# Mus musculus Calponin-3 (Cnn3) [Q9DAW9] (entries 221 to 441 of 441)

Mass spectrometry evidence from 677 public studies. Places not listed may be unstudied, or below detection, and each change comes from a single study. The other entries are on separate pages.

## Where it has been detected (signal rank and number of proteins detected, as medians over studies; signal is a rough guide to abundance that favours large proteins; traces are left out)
right ventricle [no. 1900 of 4900 (3 studies, 1400 to 2700)]
activated CD4+ T cells [no. 1900 of 4800 (1 study)]
Y1 cells [no. 1700 of 3400 (1 study)]
peritoneal mast cells [no. 2000 of 4700 (1 study)]
Hoxb8-FL cells [no. 1500 of 2600 (1 study)]
soleus muscle [no. 2000 of 4800 (5 studies, 1400 to 2600)]
paw skin [no. 2400 of 6900 (2 studies, 1900 to 2900)]
mixed forebrain culture [no. 1700 of 3300 (1 study)]
subcutaneous adipose tissue [no. 2300 of 6200 (2 studies, 1200 to 3400)]
ventral tegmental area [no. 1700 of 3200 (1 study)]
Paneth cells [no. 2000 of 4600 (1 study)]
alveolar type 2 cells [no. 1800 of 3700 (1 study)]
distal colon [no. 2300 of 6000 (1 study)]
lung neutrophils [no. 1900 of 3800 (1 study)]
Th2 cells [no. 2600 of 7200 (2 studies, 2100 to 3000)]
visceral adipose tissue [no. 2400 of 6300 (2 studies, 1000 to 3800)]
cerebrospinal fluid [no. 1600 of 2800 (1 study)]
tibialis anterior muscle [no. 1700 of 3000 (1 study)]
gonadal white adipocytes [no. 2800 of 7600 (1 study)]
bone marrow [no. 2800 of 7600 (2 studies, 1800 to 3800)]
proximal colon [no. 2500 of 5900 (1 study)]
adipose tissue [no. 2600 of 6500 (1 study)]
primary neurons [no. 2300 of 5000 (2 studies, 470 to 4200)]
brown adipose tissue [no. 2400 of 5300 (7 studies, 1700 to 3700)]
induced regulatory T cells [no. 2100 of 3800 (1 study)]
activated splenocytes [no. 2400 of 5000 (1 study)]
small intestine epithelium [no. 2300 of 4200 (2 studies, 2200 to 2300)]
Paneth cells (Mus musculus with Salmonella enterica) [no. 2400 of 4600 (1 study)]
quadriceps muscle [no. 2300 of 4200 (2 studies, 1500 to 3100)]
testis [no. 3100 of 7800 (4 studies, 1800 to 4900)]
heart left ventricle [no. 2400 of 4600 (4 studies, 1300 to 3000)]
MutuDC cells [no. 3000 of 6400 (1 study)]
nucleus pulposus [no. 2500 of 4300 (1 study)]
femur [no. 2300 of 3700 (2 studies, 830 to 3900)]
gastrocnemius muscle [no. 2600 of 4700 (2 studies, 2000 to 3200)]
CD4+ T cells [no. 3300 of 7100 (6 studies, 2700 to 3700)]
peritoneal exudate cells [no. 2800 of 4700 (1 study)]
colon epithelial cells [no. 3400 of 6800 (3 studies, 430 to 5100)]
dentate gyrus [no. 2500 of 3800 (2 studies, 2000 to 3000)]
cytotoxic T cells [no. 3600 of 6800 (2 studies, 3200 to 4000)]
lineage-negative bone marrow cells [no. 2800 of 4000 (1 study)]
forebrain excitatory neurons [no. 3100 of 4700 (1 study)]
bone marrow-derived macrophages [no. 3700 of 6500 (3 studies, 2500 to 5400)]
forearm bone [no. 3700 of 6400 (1 study)]
colon (Mus musculus with Citrobacter rodentium) [no. 3200 of 4700 (1 study)]
calvaria [no. 3200 of 4600 (1 study)]
intestinal epithelial cells [no. 4100 of 7300 (1 study)]
splenic red pulp macrophages [no. 4000 of 6400 (1 study)]
spermatocytes [no. 4200 of 7000 (1 study)]

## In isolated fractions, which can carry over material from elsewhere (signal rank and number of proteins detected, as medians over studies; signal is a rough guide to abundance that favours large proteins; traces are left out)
astrocytes, culture medium [no. 100 of 3400 (1 study)]
C2C12 cells, cytoplasm [no. 210 of 6900 (1 study)]
kidney, nuclear extract [no. 250 of 7200 (1 study)]
iKras PDAC cells, OOPS organic phase [no. 160 of 2600 (1 study)]
embryonic fibroblasts, membranes [no. 210 of 3700 (1 study)]
embryonic fibroblasts, cytoplasm [no. 160 of 2000 (1 study)]
epiblast stem cells, chromatin [no. 260 of 4000 (1 study)]
small intestinal epithelial cells, cytosol [no. 320 of 4900 (1 study)]
lung, nuclear extract [no. 400 of 7400 (1 study)]
small intestinal epithelial cells, membranes [no. 430 of 6400 (1 study)]
embryonic stem cells, nucleus [no. 420 of 5400 (2 studies, 340 to 500)]
hepatocytes, culture medium [no. 210 of 1400 (1 study)]
liver, nuclear extract [no. 500 of 6500 (1 study)]
primary myoblasts, cytoplasm [no. 390 of 3800 (1 study)]
Engelbreth-Holm-Swarm sarcoma, extracellular matrix [no. 260 of 1600 (1 study)]
brain endothelial cells, extracellular vesicles [no. 460 of 4900 (1 study)]
iKras PDAC cells, RNA-bound proteins (OOPS interface) [no. 310 of 2200 (1 study)]
frontal cortex, synaptosomes [no. 370 of 3000 (1 study)]
stem cells, chromatin [no. 440 of 4300 (1 study)]
liver, extracellular matrix [no. 360 of 2800 (1 study)]
dental epithelium, cytoplasm [no. 200 of 790 (1 study)]
E0771 LM2 cells, plasma membrane [no. 410 of 3300 (1 study)]
mesothelial cells, cytosol [no. 480 of 4200 (1 study)]
early differentiated embryonic stem cells, chromatin [no. 490 of 4200 (1 study)]
fibroblasts, culture medium [no. 360 of 1900 (2 studies, 290 to 430)]
9091 pancreatic cancer cells, culture medium [no. 440 of 2700 (1 study)]
hepatic stellate cells, cytosol [no. 530 of 3100 (1 study)]
GT1-7 cells, mitochondria [no. 560 of 3400 (1 study)]
embryonic stem cells, cytosol [no. 550 of 3300 (1 study)]
hepatic stellate cells, membranes [no. 630 of 3900 (1 study)]
cancer-associated fibroblasts, culture medium [no. 600 of 3400 (1 study)]
embryonic stem cells, nuclear extract [no. 580 of 3200 (2 studies, 240 to 920)]
dental epithelium, nucleus [no. 480 of 2000 (1 study)]
mesothelial cells, membranes [no. 840 of 6000 (1 study)]
GT1-7 cells, light organelle pellet [no. 720 of 3500 (1 study)]
spinal cord, insoluble fraction [no. 750 of 3800 (1 study)]
pluripotent stem cells, chromatin [no. 940 of 5600 (1 study)]
cortical neurons, membranes [no. 560 of 1900 (1 study)]
cortical cultures, culture medium (Mus musculus with Human alphaherpesvirus 1) [no. 670 of 2600 (1 study)]
embryonic stem cells, chromatin [no. 820 of 3500 (3 studies, 750 to 1100)]
bone marrow, membranes [no. 1300 of 8900 (1 study)]
bone marrow, cytoplasm [no. 1200 of 7300 (1 study)]
liver, post-nuclear supernatant [no. 1000 of 3800 (1 study)]
hippocampus, cytosol [no. 1400 of 7800 (1 study)]
liver, cytoplasm [no. 1400 of 6600 (1 study)]
brain microvessels, microvascular fragments [no. 1600 of 9100 (1 study)]
C2C12 cells, nucleus [no. 1400 of 5800 (1 study)]
pancreas, soluble fraction [no. 1200 of 4000 (1 study)]
cerebral cortex, cytosol [no. 2300 of 8200 (1 study)]
hippocampus, synaptosomes [no. 2300 of 8100 (1 study)]
cerebral cortex, synaptoneurosomes [no. 2500 of 8600 (1 study)]

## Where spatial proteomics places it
cytoplasm [liver]

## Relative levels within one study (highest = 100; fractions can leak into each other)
blastocyst 100, germinal vesicle oocytes 43, 2-cell embryo 32, 1-cell embryo 30, down to 4-cell embryo 18
glomerular endothelial cells 100, mesangial cells 57, podocytes 31
kidney 100, liver 47, brain 28
thymus 100, spleen 31, lung 8, kidney 5
blastocyst 100, MII oocytes 86, late 1-cell embryo 84, late 2-cell embryo 79, down to morula 43
muscle-tendon junction 100, tendon 88, skeletal muscle 44
cultured microglia 100, BV-2 cells 69, microglia 9
stomach 100, kidney 59, lung 39, large intestine 37, down to skeletal muscle 12
sciatic nerve 100, dorsal root ganglion 42, dorsal spinal cord 36, paw skin 11
fractions of neural stem cells: whole 100, cytosol 73, nucleus 29
cerebellum 100, olfactory bulb 95, septum 87, tectum 72, down to frontal cortex 49
fractions of 4T1 cells: blebbisomes 100, large extracellular vesicles 58, motile vesicles 48, small extracellular vesicles 29, down to 2800 g pellet 26

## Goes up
Myc knockout vs control — splenic follicular B cells from mice, sorted and activated in culture with anti-IgM and IL-4 for 24 h — 1.6-fold (n=3)
blastocyst vs full-grown oocyte — blastocysts from C57BL/6J female x PWK/PhJ male mice, cultured in vitro from 8-cell embryos vs full-grown oocytes of C57BL/6J female mice — 2.4-fold (n=2)
Zbed6 knockout vs wild type — C2C12 mouse myoblast cells — 1.6-fold
Dot1l knockout vs wild type — mouse CD8 T cells activated and expanded in culture for 8 days — 2-fold (n=4)
SGC-0946 vs DMSO — mouse CD8 T cells activated and expanded in culture for 8 days — 2.7-fold (n=4)
neonatal vs normal-hearing adult — cochleae of male BALB/c mice vs cochleae of adult male BALB/c mice — 1.6-fold (n=3)
lysolecithin lesion at 7 dpi vs no injection — corpus callosum of mice — 2.1-fold (n=4)
lysolecithin lesion at 14 dpi vs no injection — corpus callosum of mice — 3.7-fold (n=5)
2i + LIF medium vs serum + LIF medium — chromatin purified by SPACE from 46C mouse embryonic stem cells — 1.6-fold (n=2)
8 weeks high-fat diet vs 8 weeks regular chow — epididymal visceral white adipose tissue of mice — 2.7-fold (n=5)
4 weeks high-fat diet then 4 weeks chow vs 8 weeks regular chow — epididymal visceral white adipose tissue of mice — 2.2-fold (n=5)
Bud23 knockout (Mck-Cre) vs Cre-negative littermate control — hearts of 26-day-old Bud23 fl/fl mice — quantified only in Bud23 knockout (n=3)
Barth syndrome model vs wild type, both given solvent — heart tissue of mice — 7.3-fold (n=3)
Pam3CSK4 priming then transfected lipid IVa vs untreated — immortalized bone-marrow-derived macrophages from mice — 3.2-fold (n=3)
unilateral ureteral obstruction vs sham operation — kidney of adult mice — 2.3-fold (n=5)
ethanol vs untreated, in wild-type cells — mouse kidney medullary (KM) cells — 2.1-fold (n=3)
ethanol vs untreated, in Bbs4 knockout cells — mouse kidney medullary (KM) cells — 2-fold (n=3)
K6W-Ub transgenic vs wild type, at postnatal day 1 — whole lenses of postnatal day 1 C57BL/6J mice — 1.3-fold (n=3)
Slc6a6 (TauT) knockout vs wild type — Lin-negative leukemia stem cells sorted from spleens of leukemic mice — 1.8-fold (n=5)
hepatocyte Tsc1 knockout with RagA GTP vs wild type — livers of adult female mice after 24 h fasting — 1.4-fold (n=4)
long-acting glucagon analogue vs vehicle, chow diet — liver of mice — 1.6-fold (n=4)
alectinib vs DMSO — mouse lung tumor-derived cells expressing Eml4-Alk variant 1 — 2.1-fold (n=4)
brigatinib vs DMSO — mouse lung tumor-derived cells expressing Eml4-Alk variant 1 — 4.2-fold (n=4)
lorlatinib vs DMSO — mouse lung tumor-derived cells expressing Eml4-Alk variant 1 — 5.3-fold (n=4)
lorlatinib vs DMSO — mouse lung tumor-derived cells expressing Eml4-Alk variant 3 — 2.5-fold (n=4)
LPS (100 ng/ml, 24 h) vs untrained — macrophages differentiated in culture from mouse Hoxb8 progenitors with M-CSF — quantified only in LPS (n=4)
poly(I:C) (10 µg/ml, 24 h) vs untrained — macrophages differentiated in culture from mouse Hoxb8 progenitors with M-CSF — quantified only in poly(I:C) (n=4)
bafilomycin A1 vs mock — MutuDC dendritic cell line from mouse — 1.5-fold (n=3)
postnatal day 5 vs day 2 — oocytes isolated from mouse ovaries — 3.6-fold (n=6)
postnatal day 10 vs day 5 — oocytes isolated from mouse ovaries — 1.6-fold (n=6)
postnatal day 15 vs day 10 — oocytes isolated from mouse ovaries — 2.6-fold (n=6)
Ube2h conditional knockout (Vav1-Cre) vs wild type — sorted blood reticulocytes of mice — 3.3-fold (n=3)
Maea conditional knockout (Vav1-Cre) vs wild type — sorted blood reticulocytes of mice — 1.9-fold (n=2)
AdipoR1 knockout vs wild type — neural retina of mice — 1.6-fold (n=6)
rd10 retinal degeneration vs wild type — retinas of young adult C57BL/6J mice raised in the dark until P28 then in cyclic light — 1.8-fold (n=6)
Pkp2 conditional knockout vs control — right ventricle of mice — 1.3-fold (n=5)
high-fat diet, L-NAME and chronic hypoxia vs standard chow diet — right ventricle of adult mice — 1.6-fold (n=4)
chronic hypoxia vs standard chow diet (normoxia) — right ventricle of adult mice — 1.6-fold (n=4)
chronic hypoxia added to high-fat diet and L-NAME vs high-fat diet and L-NAME alone — right ventricle of adult mice — 1.6-fold (n=5)
smooth muscle-specific LRP1 knockout vs wild type — superior mesenteric artery of 14-week-old mice — 3.6-fold (n=4)
corneal abrasion (18 h) vs basal, in Pax6+/+ mice — tears of adult female mice — quantified only in Female WT abraded (n=5)
human aromatase overexpression (AROM+) vs wild type — testis of 11-month-old male mice — 2.2-fold (n=3)

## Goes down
8-cell embryo vs 4-cell embryo — mouse oocytes and preimplantation embryos — 1.5-fold (n=3)
high-fat diet vs normal chow diet — aorta arch of adult male Ldlr-/- mice — 2.1-fold (n=5)
angiotensin II infusion vs saline — aorta segments of adult male Apoe-/- mice — 2.7-fold (n=48)
angiotensin II infusion vs saline — aorta segments of adult male Ldlr-/- mice — 2.2-fold (n=48)
high-fat diet vs regular chow diet, 6 months — aorta of Ldlr-deficient mice — 2.8-fold (n=4)
LmnaG609G/G609G progeria (Mmp13+/+) vs wild type — aortic arch of 10-week-old mice (formalin-fixed, paraffin-embedded) — 1.6-fold (n=5)
LPS + IL-4 stimulation vs naive — primary B cells from mouse lymph nodes, activated in culture — 1.8-fold (n=3)
activated vs naive — primary B cells from mouse lymph nodes — 1.9-fold (n=3)
LPS and IL-4 (24 h) vs naive — CD19+ B cells sorted from lymph nodes of adult C57BL/6 mice — 1.8-fold (n=3)
anti-CD40 + IL-4 (40 h) vs naive — B cells purified from lymph nodes of adult C57BL/6 mice — 3-fold (n=3)
anti-IgM (40 h) vs naive — B cells purified from lymph nodes of adult C57BL/6 mice — 2.2-fold (n=3)
anti-IgM + anti-CD40 (40 h) vs naive — B cells purified from lymph nodes of adult C57BL/6 mice — 2.3-fold (n=3)
anti-IgM + anti-CD40 + IL-4 (40 h) vs naive — B cells purified from lymph nodes of adult C57BL/6 mice — 2.7-fold (n=3)
anti-IgM + IL-4 (40 h) vs naive — B cells purified from lymph nodes of adult C57BL/6 mice — 3.4-fold (n=3)
mTOR inhibitor (5 days) vs normal E4.5 — single pre-implantation mouse embryos — 1.8-fold (n=4)
FOXO inhibitor vs none, both under mTOR inhibitor for 5 days — single pre-implantation mouse embryos — 2.2-fold (n=4)
methyl beta-cyclodextrin (6 h) vs vehicle — membrane fraction of bone marrow cells from INR leukemic mice cultured ex vivo — 1.6-fold (n=3)
4 weeks vs 1 week of age — brain of C57BL/6J mice — 1.7-fold (n=9)
C. rodentium-attached vs non-attached cells, wild-type infection at 6 dpi — EpCAM+ colonic epithelial cells sorted from distal colon of C57BL/6 mice — 2.1-fold (n=3)
day 3 vs day 0 of reprogramming, wild-type — mouse embryonic fibroblasts and early iPSC colonies during reprogramming with Yamanaka factors — 4.4-fold (n=3)
day 3 vs day 0 of reprogramming, CYLD-deficient — mouse embryonic fibroblasts and early iPSC colonies during reprogramming with Yamanaka factors — 1.9-fold (n=3)
CHIR99021 only (PD0325901 withdrawn) for 3 days vs 2iL — mouse E14Tg2a embryonic stem cells — 1.7-fold (n=3)
medium from Atg7 knockout adipocytes vs medium from wild type adipocytes, both on high-fat diet — medium conditioned for 24 h by gonadal white adipose tissue adipocytes from high-fat-diet-fed mice — 2.1-fold (n=4)
Kras G12D induction (doxycycline 24 h) vs uninduced — RNA-crosslinked protein interface fraction (OOPS) of mouse iKras pancreatic ductal adenocarcinoma cells — 1.6-fold (n=6)
differentiated enterocyte-like state (Wnt inhibition with IWP-2) vs crypt-like state (Wnt stimulation with CHIR99021) — mini-gut organoids grown from mouse Lgr5+ intestinal stem cells in Matrigel — 5.2-fold (n=3)
differentiated (Wnt inhibition, IWP-2) vs crypt-like (Wnt stimulation, CHIR99021) — mini-gut organoids grown in Matrigel from mouse Lgr5+ intestinal stem cells — 5.2-fold (n=3)
bleomycin-induced fibrosis at day 28 vs healthy day 0 — lung tissue of mice — 1.5-fold (n=4)
Neisseria OMVs (50 µg/mL, 24 h) vs PBS — mouse macrophages in culture — 2.8-fold (n=3)
Ba-EVs (periodontitis model) vs control EVs — extracellular vesicles from mouse macrophage cultures — 1.6-fold (n=3)
day 21 vs day 7 of osteogenic differentiation — matrix vesicles isolated from extracellular matrix of MC3T3-E1 mouse osteoblast cultures — 2.5-fold (n=3)
postnatal day 21 vs day 15 — oocytes isolated from mouse ovaries — 1.6-fold (n=6)
metaphase I vs germinal vesicle stage — fully grown oocytes of adult mice — 7.9-fold (n=2)
24 h 2D culture of primary hepatocytes vs whole liver — primary hepatocytes isolated from liver of adult male C57BL/6NTac mice and 2D-cultured vs liver of adult male C57BL/6NTac mice — 1.9-fold (n=8)
round spermatids vs late diplotene spermatocytes — sorted male germ cells from mouse testis — 5-fold (n=3)
imiquimod with vehicle gel vs vehicle gel only — back skin of adult mice — 1.8-fold (n=6)
dietary restriction vs ad libitum feeding — small intestinal crypts of young mice — 2-fold (n=4)
zygotene vs leptotene spermatocytes — sorted male germ cells from mouse testis — 2.1-fold (n=3)

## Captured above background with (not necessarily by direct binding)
astrocyte TurboID pull-down vs tdTomato control pull-down, both PBS-injected — streptavidin pull-downs of biotinylated proteins from cortex of adult mice with astrocyte-specific AAV expression — 8-fold (n=3)
astrocyte TurboID pull-down vs tdTomato control pull-down, both LPS-injected — streptavidin pull-downs of biotinylated proteins from cortex of adult mice with astrocyte-specific AAV expression — 16-fold (n=3)
FLNc d18-21 pull-down vs FLNc d1-3 pull-down — pull-downs with recombinant human FLNc domains from lysates of differentiated mouse C2 myotubes — 5.9-fold (n=5)
anti-GR pull-down vs IgG pull-down, in wild-type cells — anti-GR ChIP pull-downs from mouse embryonic fibroblasts — 5.5-fold (n=3)
BirA*-PDLIM5 proximity labelling vs BirA* control — streptavidin pull-downs of biotinylated proteins from mouse im-PSC-C2 pancreatic fibroblasts — 4-fold (n=3)
BMAL1 pull-down vs IgG control, ZT7 — chromatin immunoprecipitates from formaldehyde-crosslinked lung of C57BL/6N mice — 2.1-fold (n=3)
APEX2 labeling vs APEX2-negative control — streptavidin pull-downs from medial forebrain bundle of adult mice with APEX2 expressed in dopaminergic neurons — quantified only in MFB APEX2 (n=4)
Advillin-Cre TurboID vs Cre-negative control, both given biotin water — streptavidin pull-downs from plantar paw skin of adult mice fed biotin water — 3.4-fold (n=9)
APEX2 labeling vs APEX2-negative control — streptavidin pull-downs from striatum of adult mice with APEX2 expressed in dopaminergic neurons — quantified only in Str APEX2 (n=4)
Anxa1-Cre APEX2 pull-down vs Cre-negative control, Lrrk2 G2019S vehicle — streptavidin pull-downs of APEX2-biotinylated proteins from the striatum of adult mice with Anxa1-Cre-targeted dopamine axons — 11-fold (n=3)
Anxa1-Cre APEX2 pull-down vs Cre-negative control, Lrrk2 G2019S vehicle — streptavidin pull-downs of APEX2-biotinylated proteins from the substantia nigra pars compacta of adult mice with Anxa1-Cre-targeted dopamine neurons — 11-fold (n=3)

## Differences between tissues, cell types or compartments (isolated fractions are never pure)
MoVes vs small EVs — extracellular vesicles from mouse 4T1 breast cancer cells — 1.8-fold higher (n=3)
isolated brain endothelial cells vs full brain tissue — Mus musculus — 2.1-fold higher (n=4)
cerebellum vs hippocampus, males — Mus musculus synaptic membranes — 3.3-fold higher (n=4)
cerebellum vs frontal cortex — Mus musculus — 1.9-fold higher (n=8)
cTECs vs mTECs — Mus musculus — 1.3-fold higher (n=3)
kidney vs brain — Mus musculus — 3.5-fold higher (n=2)
kidney vs brain — Mus musculus — 1.4-fold higher (n=2)
kidney vs liver, ZT4 — Mus musculus nuclear extract — 2.1-fold higher (n=3)
kidney vs liver, ZT7 — Mus musculus nuclear extract — 2.4-fold higher (n=3)
liver vs brain — Mus musculus — 1.7-fold higher (n=2)
nucleus vs whole cell input — mouse neural stem cells — 3.4-fold lower (n=4)
nucleus vs cytosol — mouse neural stem cells — 2.5-fold lower (n=4)
pDC vs cDC2 — Mus musculus — 1.8-fold lower (n=4)
podocytes vs endothelial cells — Mus musculus — 3-fold lower (n=5)
outer nuclear layer vs photoreceptor segments, in control mice — Mus musculus — 3.3-fold higher (n=6)
epithelial cell-enriched fraction vs whole jejunum tissue — Mus musculus — 4.3-fold lower (n=9)
thymus vs spleen — Mus musculus — 2.8-fold higher (n=3)

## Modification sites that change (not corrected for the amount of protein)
Y182 phosphotyrosine (Q9DAW9): Fgfr2 lacking exon 18 vs full-length Fgfr2 — mouse NMuMG mammary epithelial cells stably expressing the indicated construct — 3-fold higher (n=3)